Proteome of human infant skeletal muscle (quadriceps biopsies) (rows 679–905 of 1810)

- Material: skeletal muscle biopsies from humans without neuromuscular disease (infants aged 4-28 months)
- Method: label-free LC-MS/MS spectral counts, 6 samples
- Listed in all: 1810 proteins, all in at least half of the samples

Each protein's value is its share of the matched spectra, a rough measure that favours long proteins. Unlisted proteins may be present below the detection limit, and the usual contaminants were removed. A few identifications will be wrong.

679. Ribosomal protein S6 kinase alpha-3 (RPS6KA3): 0.02%
680. Mth938 domain-containing protein (AAMDC): 0.02%
681. General vesicular transport factor p115 (USO1): 0.02%
682. Heterochromatin protein 1-binding protein 3 (HP1BP3): 0.02%, detected in 5 of 6
683. Sepiapterin reductase (SPR): 0.02%
684. Beta-1-syntrophin (SNTB1): 0.02%, detected in 5 of 6
685. D-dopachrome decarboxylase (DDT): 0.02%, detected in 5 of 6
686. Starch-binding domain-containing protein 1 (STBD1): 0.02%
687. Ubiquitin-conjugating enzyme E2 N (UBE2N): 0.02%
688. Immunoglobulin lambda constant 2 (IGLC2): 0.02%
689. Spliceosome RNA helicase DDX39B (DDX39B): 0.02%, detected in 5 of 6
690. Small ribosomal subunit protein eS19 (RPS19): 0.02%
691. Inactive ADP-ribosyltransferase ARH2 (ADPRHL1): 0.02%
692. NADH dehydrogenase [ubiquinone] 1 beta subcomplex subunit 6 (NDUFB6): 0.02%
693. Arginine--tRNA ligase, cytoplasmic (RARS1): 0.02%
694. UV excision repair protein RAD23 homolog A (RAD23A): 0.02%
695. NADH dehydrogenase [ubiquinone] 1 alpha subcomplex subunit 6 (NDUFA6): 0.02%
696. 26S proteasome non-ATPase regulatory subunit 12 (PSMD12): 0.02%
697. Transmembrane protein 14C (TMEM14C): 0.02%
698. Serine/threonine-protein kinase OSR1 (OXSR1): 0.02%
699. NADH dehydrogenase [ubiquinone] 1 beta subcomplex subunit 7 (NDUFB7): 0.02%, detected in 5 of 6
700. COP9 signalosome complex subunit 4 (COPS4): 0.02%
701. PDZ and LIM domain protein 1 (PDLIM1): 0.019%
702. Phenylalanine--tRNA ligase beta subunit (FARSB): 0.019%
703. Phosphoglycerate mutase 1 (PGAM1): 0.019%
704. Cell division control protein 42 homolog (CDC42): 0.019%
705. Angiotensinogen (AGT): 0.019%
706. Carnitine O-palmitoyltransferase 2, mitochondrial (CPT2): 0.019%
707. Small COPII coat GTPase SAR1B (SAR1B): 0.019%
708. Large ribosomal subunit protein eL8 (RPL7A): 0.019%
709. Glutathione S-transferase Mu 1 (GSTM1): 0.019%
710. Alpha-aminoadipic semialdehyde dehydrogenase (ALDH7A1): 0.019%, detected in 5 of 6
711. Ras-related protein Rab-11B (RAB11B): 0.019%, detected in 5 of 6
712. Calumenin (CALU): 0.019%
713. Isochorismatase domain-containing protein 2 (ISOC2): 0.019%
714. Beta-parvin (PARVB): 0.019%
715. Carnosine synthase 1 (CARNS1): 0.019%
716. Protein S100-A6 (S100A6): 0.019%, detected in 5 of 6
717. 5'-AMP-activated protein kinase subunit gamma-1 (PRKAG1): 0.019%
718. Isocitrate dehydrogenase [NAD] subunit beta, mitochondrial (IDH3B): 0.019%
719. Proteasome activator complex subunit 1 (PSME1): 0.019%
720. ATP-dependent RNA helicase DDX1 (DDX1): 0.019%
721. Annexin A7 (ANXA7): 0.019%
722. Bcl-2-like protein 13 (BCL2L13): 0.019%
723. Leukocyte elastase inhibitor (SERPINB1): 0.019%
724. Coenzyme Q-binding protein COQ10 homolog A, mitochondrial (COQ10A): 0.019%
725. Inter-alpha-trypsin inhibitor heavy chain H4 (ITIH4): 0.019%
726. L-xylulose reductase (DCXR): 0.019%, detected in 5 of 6
727. Alpha-sarcoglycan (SGCA): 0.019%
728. Caveolin-3 (CAV3): 0.019%
729. L-2-hydroxyglutarate dehydrogenase, mitochondrial (L2HGDH): 0.019%
730. Protein FAM162A (FAM162A): 0.019%
731. Proteasome subunit alpha type-3 (PSMA3): 0.019%
732. Ras-related protein Rab-10 (RAB10): 0.019%
733. Heterogeneous nuclear ribonucleoprotein H2 (HNRNPH2): 0.019%
734. Succinate-semialdehyde dehydrogenase, mitochondrial (ALDH5A1): 0.018%
735. D-beta-hydroxybutyrate dehydrogenase, mitochondrial (BDH1): 0.018%, detected in 5 of 6
736. V-type proton ATPase subunit B, brain isoform (ATP6V1B2): 0.018%, detected in 3 of 6
737. Growth factor receptor-bound protein 2 (GRB2): 0.018%
738. 26S proteasome non-ATPase regulatory subunit 13 (PSMD13): 0.018%
739. Eukaryotic translation initiation factor 3 subunit L (EIF3L): 0.018%
740. ATP synthase F(0) complex subunit e, mitochondrial (ATP5ME): 0.018%
741. Ribosome maturation protein SBDS (SBDS): 0.018%
742. Glyoxalase domain-containing protein 4 (GLOD4): 0.018%
743. Inter-alpha-trypsin inhibitor heavy chain H2 (ITIH2): 0.018%
744. Nexilin (NEXN): 0.018%
745. Aminoacyl tRNA synthase complex-interacting multifunctional protein 2 (AIMP2): 0.018%
746. Heterogeneous nuclear ribonucleoprotein A1 (HNRNPA1): 0.018%, detected in 5 of 6
747. Matrin-3 (MATR3): 0.018%
748. Asparagine--tRNA ligase, cytoplasmic (NARS1): 0.018%
749. Transaldolase (TALDO1): 0.018%
750. Delta-sarcoglycan (SGCD): 0.018%
751. Leucine-rich repeat-containing protein 20 (LRRC20): 0.018%, detected in 4 of 6
752. Small ribosomal subunit protein eS4, X isoform (RPS4X): 0.018%
753. DnaJ homolog subfamily B member 4 (DNAJB4): 0.018%
754. Nicotinamide N-methyltransferase (NNMT): 0.018%, detected in 5 of 6
755. Integrin beta-1 (ITGB1): 0.018%
756. Y-box-binding protein 3 (YBX3): 0.018%
757. 14-3-3 protein beta/alpha (YWHAB): 0.018%
758. Small ribosomal subunit protein uS9 (RPS16): 0.018%
759. Cardiomyopathy-associated protein 5 (CMYA5): 0.018%
760. Proteasome subunit beta type-3 (PSMB3): 0.017%
761. Small ribosomal subunit protein uS15 (RPS13): 0.017%
762. Tensin-1 (TNS1): 0.017%, detected in 5 of 6
763. Laminin subunit alpha-4 (LAMA4): 0.017%, detected in 4 of 6
764. Glucosamine-6-phosphate deaminase 1 (GNPDA1): 0.017%, detected in 5 of 6
765. Tubulin beta-6 chain (TUBB6): 0.017%, detected in 3 of 6
766. Xaa-Pro dipeptidase (PEPD): 0.017%
767. Cytochrome b-c1 complex subunit 9 (UQCR10): 0.017%
768. UV excision repair protein RAD23 homolog B (RAD23B): 0.017%
769. 5-hydroxymethyl-dUMP N-hydrolase (DNPH1): 0.017%
770. Tripeptidyl-peptidase 1 (TPP1): 0.017%
771. Gamma-sarcoglycan (SGCG): 0.017%
772. ATP synthase F(1) complex subunit delta, mitochondrial (ATP5F1D): 0.017%
773. Glycine--tRNA ligase (GARS1): 0.017%
774. Glutathione S-transferase LANCL1 (LANCL1): 0.017%
775. Collagen alpha-1(IV) chain (COL4A1): 0.017%
776. SUN domain-containing protein 2 (SUN2): 0.017%
777. Leucine--tRNA ligase, cytoplasmic (LARS1): 0.017%, detected in 5 of 6
778. Striated muscle preferentially expressed protein kinase (SPEG): 0.017%
779. Cystatin-B (CSTB): 0.017%
780. Heterogeneous nuclear ribonucleoproteins C1/C2 (HNRNPC): 0.017%
781. D-glutamate cyclase, mitochondrial (DGLUCY): 0.017%
782. Neural cell adhesion molecule 1 (NCAM1): 0.017%, detected in 3 of 6
783. Serine/threonine-protein phosphatase 2A catalytic subunit alpha isoform (PPP2CA): 0.017%
784. Ubiquitin carboxyl-terminal hydrolase isozyme L1 (UCHL1): 0.017%
785. Single-stranded DNA-binding protein, mitochondrial (SSBP1): 0.017%
786. Plastin-3 (PLS3): 0.017%
787. AP-2 complex subunit beta (AP2B1): 0.017%, detected in 5 of 6
788. Tubulin alpha-8 chain (TUBA8): 0.016%
789. NADH dehydrogenase [ubiquinone] 1 alpha subcomplex subunit 11 (NDUFA11): 0.016%
790. Leucine-rich repeat-containing protein 47 (LRRC47): 0.016%
791. Leiomodin-2 (LMOD2): 0.016%
792. Thioredoxin-related transmembrane protein 4 (TMX4): 0.016%
793. Cofilin-1 (CFL1): 0.016%
794. COP9 signalosome complex subunit 5 (COPS5): 0.016%
795. Malignant T-cell-amplified sequence 1 (MCTS1): 0.016%
796. Small ribosomal subunit protein uS11 (RPS14): 0.016%
797. Heterogeneous nuclear ribonucleoprotein M (HNRNPM): 0.016%
798. Flotillin-2 (FLOT2): 0.016%, detected in 4 of 6
799. Interleukin enhancer-binding factor 2 (ILF2): 0.016%, detected in 4 of 6
800. Large ribosomal subunit protein uL6 (RPL9): 0.016%
801. Protein phosphatase 1 regulatory subunit 7 (PPP1R7): 0.016%
802. Small ribosomal subunit protein eS8 (RPS8): 0.016%
803. Lysine--tRNA ligase (KARS1): 0.016%
804. Aspartyl/asparaginyl beta-hydroxylase (ASPH): 0.016%
805. Hsp90 co-chaperone Cdc37 (CDC37): 0.016%
806. Heat shock protein 75 kDa, mitochondrial (TRAP1): 0.016%, detected in 5 of 6
807. N(G),N(G)-dimethylarginine dimethylaminohydrolase 1 (DDAH1): 0.016%
808. Endonuclease G, mitochondrial (ENDOG): 0.016%, detected in 5 of 6
809. Isoamyl acetate-hydrolyzing esterase 1 homolog (IAH1): 0.016%
810. Inorganic pyrophosphatase (PPA1): 0.016%
811. Adenylyl cyclase-associated protein 1 (CAP1): 0.016%
812. NADH dehydrogenase [ubiquinone] iron-sulfur protein 5 (NDUFS5): 0.016%
813. Thioredoxin reductase 1, cytoplasmic (TXNRD1): 0.016%
814. NADH dehydrogenase [ubiquinone] 1 beta subcomplex subunit 5, mitochondrial (NDUFB5): 0.016%
815. Serine-threonine kinase receptor-associated protein (STRAP): 0.016%, detected in 5 of 6
816. Large ribosomal subunit protein eL24 (RPL24): 0.016%
817. Small ribosomal subunit protein eS24 (RPS24): 0.016%
818. Serine--tRNA ligase, cytoplasmic (SARS1): 0.016%
819. Large ribosomal subunit protein eL28 (RPL28): 0.016%
820. FUN14 domain-containing protein 2 (FUNDC2): 0.016%
821. COP9 signalosome complex subunit 2 (COPS2): 0.016%
822. ATP synthase F(0) complex subunit a (MT-ATP6): 0.016%
823. 3-ketoacyl-CoA thiolase, peroxisomal (ACAA1): 0.016%, detected in 5 of 6
824. Cytochrome b-c1 complex subunit 8 (UQCRQ): 0.016%
825. Thiosulfate sulfurtransferase (TST): 0.016%, detected in 5 of 6
826. Dolichyl-diphosphooligosaccharide--protein glycosyltransferase 48 kDa subunit (DDOST): 0.016%
827. Small ribosomal subunit protein eS1 (RPS3A): 0.016%
828. Histone H2A type 2-B (H2AC21): 0.016%
829. NAD(P)H-hydrate epimerase (NAXE): 0.016%
830. Nucleoredoxin (NXN): 0.016%
831. Cytochrome c oxidase subunit 7A1, mitochondrial (COX7A1): 0.015%
832. Acyl-coenzyme A thioesterase 13 (ACOT13): 0.015%
833. LIM domain only protein 7 (LMO7): 0.015%
834. Plastin-2 (LCP1): 0.015%, detected in 4 of 6
835. Alpha-2-HS-glycoprotein (AHSG): 0.015%
836. Ras-related protein Rap-1b (RAP1B): 0.015%
837. ER membrane protein complex subunit 1 (EMC1): 0.015%, detected in 5 of 6
838. Polyadenylate-binding protein 4 (PABPC4): 0.015%
839. Cdc42-interacting protein 4 (TRIP10): 0.015%, detected in 5 of 6
840. Peptidyl-prolyl cis-trans isomerase B (PPIB): 0.015%, detected in 4 of 6
841. Elongin-B (ELOB): 0.015%
842. Peroxisomal multifunctional enzyme type 2 (HSD17B4): 0.015%, detected in 3 of 6
843. Stomatin (STOM): 0.015%
844. Small ribosomal subunit protein uS12 (RPS23): 0.015%
845. Metaxin-2 (MTX2): 0.015%
846. Solute carrier family 2, facilitated glucose transporter member 4 (SLC2A4): 0.015%
847. E3 ubiquitin-protein ligase RNF123 (RNF123): 0.015%
848. Hepatoma-derived growth factor (HDGF): 0.015%
849. Eukaryotic translation initiation factor 3 subunit E (EIF3E): 0.015%
850. Complement factor B (CFB): 0.015%, detected in 5 of 6
851. 5'-AMP-activated protein kinase subunit beta-2 (PRKAB2): 0.015%
852. Protein NipSnap homolog 3B (NIPSNAP3B): 0.015%
853. Acyl-protein thioesterase 1 (LYPLA1): 0.015%
854. Splicing factor, proline- and glutamine-rich (SFPQ): 0.015%
855. Cullin-2 (CUL2): 0.015%
856. Actin-related protein 2/3 complex subunit 4 (ARPC4): 0.015%
857. Sodium/potassium-transporting ATPase subunit alpha-1 (ATP1A1): 0.015%
858. Alpha-1B-glycoprotein (A1BG): 0.015%, detected in 5 of 6
859. Acid ceramidase (ASAH1): 0.015%, detected in 5 of 6
860. Kinectin (KTN1): 0.015%, detected in 5 of 6
861. Aflatoxin B1 aldehyde reductase member 2 (AKR7A2): 0.014%
862. Dynactin subunit 1 (DCTN1): 0.014%, detected in 5 of 6
863. Tryptase beta-2 (TPSB2): 0.014%, detected in 5 of 6
864. Aldehyde dehydrogenase family 3 member A2 (ALDH3A2): 0.014%
865. Damage-control phosphatase ARMT1 (ARMT1): 0.014%
866. Mitochondrial inner membrane m-AAA protease component AFG3L2 (AFG3L2): 0.014%, detected in 5 of 6
867. SERPINE1 mRNA-binding protein 1 (SERBP1): 0.014%
868. Actin-related protein 2/3 complex subunit 2 (ARPC2): 0.014%
869. Cytosolic 10-formyltetrahydrofolate dehydrogenase (ALDH1L1): 0.014%, detected in 5 of 6
870. Very-long-chain 3-oxoacyl-CoA reductase (HSD17B12): 0.014%
871. Barrier-to-autointegration factor (BANF1): 0.014%
872. Flotillin-1 (FLOT1): 0.014%, detected in 5 of 6
873. Intermembrane lipid transfer protein VPS13C (VPS13C): 0.014%, detected in 3 of 6
874. NADH dehydrogenase [ubiquinone] 1 subunit C2 (NDUFC2): 0.014%
875. Cullin-1 (CUL1): 0.014%, detected in 5 of 6
876. Elongation factor 1-beta (EEF1B2): 0.014%
877. Isovaleryl-CoA dehydrogenase, mitochondrial (IVD): 0.014%
878. Dipeptidyl peptidase 3 (DPP3): 0.014%
879. Plasma protease C1 inhibitor (SERPING1): 0.014%, detected in 5 of 6
880. Ribosyldihydronicotinamide dehydrogenase [quinone] (NQO2): 0.014%
881. Stomatin-like protein 2, mitochondrial (STOML2): 0.014%
882. Microtubule-associated protein tau (MAPT): 0.014%
883. CDGSH iron-sulfur domain-containing protein 1 (CISD1): 0.014%
884. Aspartate--tRNA ligase, cytoplasmic (DARS1): 0.014%
885. Rho GTPase-activating protein 1 (ARHGAP1): 0.014%
886. Myosin-3 (MYH3): 0.014%, detected in 5 of 6
887. 5'-AMP-activated protein kinase catalytic subunit alpha-2 (PRKAA2): 0.014%, detected in 5 of 6
888. Ubiquitin thioesterase OTUB1 (OTUB1): 0.014%
889. Junctophilin-1 (JPH1): 0.014%
890. Ras-related protein Ral-A (RALA): 0.014%
891. Omega-amidase NIT2 (NIT2): 0.014%
892. Ribose-phosphate pyrophosphokinase 1 (PRPS1): 0.014%
893. Heparin cofactor 2 (SERPIND1): 0.014%, detected in 5 of 6
894. Calmodulin-1 (CALM1): 0.014%
895. Valine--tRNA ligase (VARS1): 0.014%, detected in 4 of 6
896. Calcium/calmodulin-dependent protein kinase type II subunit alpha (CAMK2A): 0.013%
897. Septin-2 (SEPTIN2): 0.013%
898. Coatomer subunit alpha (COPA): 0.013%, detected in 4 of 6
899. Gamma-enolase (ENO2): 0.013%
900. Tripeptidyl-peptidase 2 (TPP2): 0.013%, detected in 5 of 6
901. Chloride intracellular channel protein 1 (CLIC1): 0.013%, detected in 3 of 6
902. Small ribosomal subunit protein eS25 (RPS25): 0.013%
903. Tubulin alpha-1A chain (TUBA1A): 0.013%
904. Branched-chain-amino-acid aminotransferase, mitochondrial (BCAT2): 0.013%, detected in 4 of 6
905. Large ribosomal subunit protein P2 (RPLP2): 0.013%